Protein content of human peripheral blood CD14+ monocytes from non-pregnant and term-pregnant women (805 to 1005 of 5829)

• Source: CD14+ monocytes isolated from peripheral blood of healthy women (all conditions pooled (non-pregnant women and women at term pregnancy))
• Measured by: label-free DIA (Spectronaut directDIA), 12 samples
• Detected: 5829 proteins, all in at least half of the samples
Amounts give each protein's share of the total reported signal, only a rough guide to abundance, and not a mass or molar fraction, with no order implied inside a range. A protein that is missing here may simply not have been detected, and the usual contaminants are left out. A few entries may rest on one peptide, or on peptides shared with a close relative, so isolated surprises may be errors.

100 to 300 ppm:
• ACSL1 (Long-chain-fatty-acid--CoA ligase 1)
• ACSL4 (Long-chain-fatty-acid--CoA ligase 4)
• ADD3 (Gamma-adducin)
• AIFM1 (Apoptosis-inducing factor 1, mitochondrial)
• ALOX5AP (Arachidonate 5-lipoxygenase-activating protein)
• AP2A2 (AP-2 complex subunit alpha-2)
• AP2M1 (AP-2 complex subunit mu)
• AP3D1 (AP-3 complex subunit delta-1)
• ARHGAP17 (Rho GTPase-activating protein 17)
• ARHGEF6 (Rho guanine nucleotide exchange factor 6)
• ATP1B3 (Sodium/potassium-transporting ATPase subunit beta-3)
• ATP5PB (ATP synthase peripheral stalk subunit b, mitochondrial)
• ATP5PO (ATP synthase peripheral stalk subunit OSCP, mitochondrial)
• ATP6V1G1 (V-type proton ATPase subunit G 1)
• ATP6V1H (V-type proton ATPase subunit H)
• BID (BH3-interacting domain death agonist)
• BSG (Basigin)
• BZW1 (eIF5-mimic protein 2)
• CACYBP (Calcyclin-binding protein)
• CAD (Multifunctional protein CAD)
• CAPRIN1 (Caprin-1)
• CD63 (CD63 antigen)
• CDA (Cytidine deaminase)
• CELF2 (CUGBP Elav-like family member 2)
• CHD4 (DNA helicase)
• CNPY3 (Protein canopy homolog 3)
• COLGALT1 (Procollagen galactosyltransferase 1)
• CORO1B (Coronin-1B)
• CPNE1 (Copine-1)
• DAZAP1 (DAZ-associated protein 1)
• DCTN2 (Dynactin subunit 2)
• DHRS7 (Dehydrogenase/reductase SDR family member 7)
• DNAJB11 (DnaJ homolog subfamily B member 11)
• DNAJC7 (DnaJ homolog subfamily C member 7)
• DOCK11 (Dedicator of cytokinesis protein 11)
• ECH1 (Delta(3,5)-Delta(2,4)-dienoyl-CoA isomerase, mitochondrial)
• EIF3D (Eukaryotic translation initiation factor 3 subunit D)
• EIF3I (Eukaryotic translation initiation factor 3 subunit I)
• EIF4G2 (Eukaryotic translation initiation factor 4 gamma 2)
• EIF6 (Eukaryotic translation initiation factor 6)
• ELAVL1 (ELAV-like protein 1)
• ELMO1 (Engulfment and cell motility protein 1)
• ELMO2 (Engulfment and cell motility protein 2)
• ELP3 (Elongator complex protein 3)
• ETF1 (Eukaryotic peptide chain release factor subunit 1)
• FGA (Fibrinogen alpha chain)
• FGG (Fibrinogen gamma chain)
• FH (Fumarate hydratase, mitochondrial)
• FKBP3 (Peptidyl-prolyl cis-trans isomerase FKBP3)
• FNBP1 (FNBP1 protein)
• FUS (RNA-binding protein FUS)
• GARS1 (Glycine--tRNA ligase)
• GET3 (ATPase GET3)
• GM2A (Ganglioside GM2 activator)
• GMIP (GEM-interacting protein)
• GMPS (GMP synthase [glutamine-hydrolyzing])
• GNPDA1 (Glucosamine-6-phosphate deaminase 1)
• GPX4 (Phospholipid hydroperoxide glutathione peroxidase GPX4)
• GRN (Progranulin)
• HADH (Hydroxyacyl-coenzyme A dehydrogenase, mitochondrial)
• HCFC1 (Host cell factor 1)
• HCLS1 (Hematopoietic lineage cell-specific protein)
• HEBP2 (Heme-binding protein 2)
• HEXA (Beta-hexosaminidase subunit alpha)
• HINT1 (Adenosine 5'-monophosphoramidase HINT1)
• HK2 (Hexokinase-2)
• HSD17B10 (3-hydroxyacyl-CoA dehydrogenase type-2)
• HSPH1 (Heat shock protein 105 kDa)
• HVCN1 (Voltage-gated hydrogen channel 1)
• IL16 (Pro-interleukin-16)
• ILK (Scaffold protein ILK)
• ITGB1 (Integrin beta-1)
• ITGB3 (Integrin beta-3)
• LACTB (Serine beta-lactamase-like protein LACTB, mitochondrial)
• LARS1 (Leucine--tRNA ligase, cytoplasmic)
• LCP2 (Lymphocyte cytosolic protein 2)
• LIMS1 (LIM and senescent cell antigen-like-containing domain protein 1)
• LNPEP (Leucyl-cystinyl aminopeptidase)
• MACF1 (Microtubule-actin cross-linking factor 1, isoforms 1/2/3/5)
• MAGOHB (Protein mago nashi homolog 2)
• MAPKAPK3 (MAP kinase-activated protein kinase 3)
• MGST2 (Microsomal glutathione S-transferase 2)
• MICAL1 ([F-actin]-monooxygenase MICAL1)
• MIF (Macrophage migration inhibitory factor)
• MLEC (Malectin)
• MOB1B (MOB kinase activator 1B)
• MOGS (Mannosyl-oligosaccharide glucosidase)
• MTPN (Myotrophin)
• MX1 (Interferon-induced GTP-binding protein Mx1)
• MYDGF (Myeloid-derived growth factor)
• NCKAP1L (Nck-associated protein 1-like)
• NDUFA9 (NADH dehydrogenase [ubiquinone] 1 alpha subcomplex subunit 9, mitochondrial)
• NDUFB10 (NADH dehydrogenase [ubiquinone] 1 beta subcomplex subunit 10)
• NDUFB9 (NADH dehydrogenase [ubiquinone] 1 beta subcomplex subunit 9)
• NDUFS2 (NADH dehydrogenase [ubiquinone] iron-sulfur protein 2, mitochondrial)
• NDUFV1 (NADH dehydrogenase [ubiquinone] flavoprotein 1, mitochondrial)
• NEK9 (Serine/threonine-protein kinase Nek9)
• NUDT21 (Cleavage and polyadenylation specificity factor subunit 5)
• NUDT5 (ADP-sugar pyrophosphatase)
• PDHA1 (Pyruvate dehydrogenase E1 component subunit alpha, somatic form, mitochondrial)
• PDS5B (Sister chromatid cohesion protein PDS5 homolog B)
• PF4V1 (Platelet factor 4 variant)
• PICALM (Phosphatidylinositol-binding clathrin assembly protein)
• PLXNB2 (Plexin-B2)
• POR (NADPH--cytochrome P450 reductase)
• PPA1 (Inorganic pyrophosphatase)
• PPIF (Peptidyl-prolyl cis-trans isomerase F, mitochondrial)
• PPP1R7 (Protein phosphatase 1 regulatory subunit 7)
• PRCP (Lysosomal Pro-X carboxypeptidase)
• PRDX2 (Peroxiredoxin-2)
• PRKACB (cAMP-dependent protein kinase catalytic subunit beta)
• PRPS2 (Ribose-phosphate pyrophosphokinase 2)
• PSMC6 (26S proteasome regulatory subunit 10B)
• PTPRJ (Receptor-type tyrosine-protein phosphatase eta)
• PUF60 (60 kDa poly(U)-binding-splicing factor)
• PYGM (Glycogen phosphorylase, muscle form)
• RAB10 (Ras-related protein Rab-10)
• RAB27A (Ras-related protein Rab-27A)
• RAB32 (Ras-related protein Rab-32)
• RAD23B (UV excision repair protein RAD23 homolog B)
• RAD50 (DNA repair protein RAD50)
• RALB (Ras-related protein Ral-B)
• RECQL (ATP-dependent DNA helicase Q1)
• RNASE3 (Eosinophil cationic protein)
• RNPS1 (RNA-binding protein with serine-rich domain 1)
• RPA1 (Replication protein A 70 kDa DNA-binding subunit)
• RPL18A (Large ribosomal subunit protein eL20)
• RPL4 (Large ribosomal subunit protein uL4)
• RPL8 (Large ribosomal subunit protein uL2)
• RPL9 (Large ribosomal subunit protein uL6)
• RPS19 (Small ribosomal subunit protein eS19)
• RPS20 (Small ribosomal subunit protein uS10)
• RSU1 (Ras suppressor protein 1)
• RTN3 (Reticulon-3)
• RTN4 (Reticulon-4)
• SACM1L (Phosphatidylinositol-3-phosphatase SAC1)
• SCP2 (Sterol carrier protein 2)
• SEPTIN9 (Septin-9)
• SERPINA3 (Alpha-1-antichymotrypsin)
• SERPINB2 (Plasminogen activator inhibitor 2)
• SF3A1 (Splicing factor 3A subunit 1)
• SH3BGRL3 (SH3 domain-binding glutamic acid-rich-like protein 3)
• SHTN1 (Shootin-1)
• SKP1 (S-phase kinase-associated protein 1)
• SMARCA5 (SWI/SNF-related matrix-associated actin-dependent regulator of chromatin subfamily A member 5)
• SMCHD1 (Structural maintenance of chromosomes flexible hinge domain-containing protein 1)
• SNX1 (Sorting nexin-1)
• SNX2 (Sorting nexin-2)
• SNX5 (Sorting nexin-5)
• SRRT (Serrate RNA effector molecule homolog)
• SSBP1 (Single-stranded DNA-binding protein, mitochondrial)
• STAB1 (Stabilin-1)
• STAT2 (Signal transducer and activator of transcription 2)
• STK4 (Serine/threonine-protein kinase 4)
• STOM (Stomatin)
• SUMO3 (Small ubiquitin-related modifier 3)
• THEMIS2 (Protein THEMIS2)
• TKFC (Triokinase/FMN cyclase)
• TLR2 (Toll-like receptor 2)
• TMEM33 (Transmembrane protein 33)
• TPD52L2 (Tumor protein D54)
• TPT1 (Translationally-controlled tumor protein)
• TXNDC12 (Thioredoxin domain-containing protein 12)
• TXNL1 (Thioredoxin-like protein 1)
• UBE2K (Ubiquitin-conjugating enzyme E2 K)
• UPF1 (Regulator of nonsense transcripts 1)
• UQCRC1 (Cytochrome b-c1 complex subunit 1, mitochondrial)
• USP15 (Ubiquitin carboxyl-terminal hydrolase 15)
• USP9X (Ubiquitin carboxyl-terminal hydrolase 9X)
• VPS29 (Vacuolar protein sorting-associated protein 29)
• VPS4B (Vacuolar protein sorting-associated protein 4B)
• YBX1 (Y-box-binding protein 1)

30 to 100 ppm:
• ACTR1A (Alpha-centractin)
• ADPGK (ADP-dependent glucokinase)
• AIP (AH receptor-interacting protein)
• ALDH9A1 (4-trimethylaminobutyraldehyde dehydrogenase)
• AP3B1 (AP-3 complex subunit beta-1)
• CLTA (Clathrin light chain A)
• DDX46 (Probable ATP-dependent RNA helicase DDX46)
• EIF3M (Eukaryotic translation initiation factor 3 subunit M)
• FAM120A (Constitutive coactivator of PPAR-gamma-like protein 1)
• GCN1 (Stalled ribosome sensor GCN1)
• GSS (Glutathione synthetase)
• HLA-DQA1 (HLA class II histocompatibility antigen, DQ alpha 1 chain)
• HMGB3 (High mobility group protein B3)
• MARS1 (Methionine--tRNA ligase, cytoplasmic)
• MAT2B (Methionine adenosyltransferase 2 subunit beta)
• MGST1 (Microsomal glutathione S-transferase 1)
• MTCH2 (Mitochondrial carrier homolog 2)
• NAMPT (Nicotinamide phosphoribosyltransferase)
• NCSTN (Nicastrin)
• NMI (N-myc-interactor)
• PCK2 (Phosphoenolpyruvate carboxykinase [GTP], mitochondrial)
• PREX1 (Phosphatidylinositol 3,4,5-trisphosphate-dependent Rac exchanger 1 protein)
• PTPN12 (Tyrosine-protein phosphatase non-receptor type 12)
• RAP2B (Ras-related protein Rap-2b)
• RNASET2 (Ribonuclease T2)
• RPL11 (Large ribosomal subunit protein uL5)
• STAT6 (Signal transducer and activator of transcription 6)
• TCERG1 (Transcription elongation regulator 1)
• TMEM43 (Transmembrane protein 43)